## lys-1 – Lysozyme-like protein 1 in Caenorhabditis elegans

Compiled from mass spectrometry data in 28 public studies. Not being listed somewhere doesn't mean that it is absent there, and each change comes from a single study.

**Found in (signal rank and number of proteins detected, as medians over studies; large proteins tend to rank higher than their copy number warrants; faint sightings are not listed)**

  adult worm [no. 320 of 2100 (1 study)]
  intestine [no. 370 of 2100 (1 study)]
  whole body [no. 610 of 5100 (7 studies, 380 to 1200)]
  young adult [no. 680 of 4900 (3 studies, 610 to 3500)]
  L4 larva [no. 610 of 3800 (2 studies, 400 to 830)]
  larva [no. 1100 of 3300 (1 study)]
  whole animal [no. 1300 of 4700 (4 studies, 760 to 1600)]
  whole organism [no. 1400 of 4500 (5 studies, 590 to 2600)]
  gravid adult [no. 1400 of 3400 (1 study)]
  embryo [no. 1300 of 1900 (1 study)]
  gonad [no. 1500 of 2500 (1 study)]
  dauer larva [no. 1800 of 3100 (1 study)]

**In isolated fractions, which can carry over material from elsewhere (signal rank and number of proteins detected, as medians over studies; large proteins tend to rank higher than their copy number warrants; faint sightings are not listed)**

  L4 larva, mitochondria [no. 690 of 5900 (1 study)]
  whole animal, insoluble fraction [no. 1100 of 3900 (1 study)]

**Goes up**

  whole daf-2(e1370) mutant Caenorhabditis elegans larvae; L3 larvae (exiting dauer) vs dauer larvae: 4.6x (n=3)
  insoluble protein aggregates from Caenorhabditis elegans; day 6 vs day 0, wild type: 3.1x (n=3)
  whole adult C. elegans worms; daf-2(e1370) vs wild type, both at day 15 of adulthood: 1.9x (n=4)
  young adult Caenorhabditis elegans worms; vhl-1(ok161) mutant vs wild type: 2.8x (n=3)

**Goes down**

  single whole adult Caenorhabditis elegans worms; adult day 5 vs adult day 1: 2.1x (n=11)
  whole Caenorhabditis elegans worms; ufd-3 mutant vs wild type: 1.6x (n=3)
  whole adult C. elegans worms; day 5 vs day 1 of adulthood, wild type: 2.2x (n=4)
  whole adult C. elegans worms; day 15 vs day 1 of adulthood, wild type: 4.4x (n=4)
  whole 4-day-old adult Caenorhabditis elegans EG1285 unc-47p::GFP GABAergic reporter worms; 200 µg/mL silica nanoparticles vs water mock control: 3.2x (n=6)

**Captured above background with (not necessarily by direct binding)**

  anti-GFP immunoprecipitates from Caenorhabditis elegans animals; ENDU-2::EGFP pull-down vs control pull-down: quantified only in ENDU-2 IP (n=2)

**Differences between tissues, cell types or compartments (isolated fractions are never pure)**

  Caenorhabditis elegans; gonad vs intestine, single-worm tissue: 14x lower (n=6)
  Caenorhabditis elegans; gonad vs intestine, tissue pooled from five worms: 26x lower (n=4)
  Caenorhabditis elegans; gonad vs intestine: 32x lower (n=3)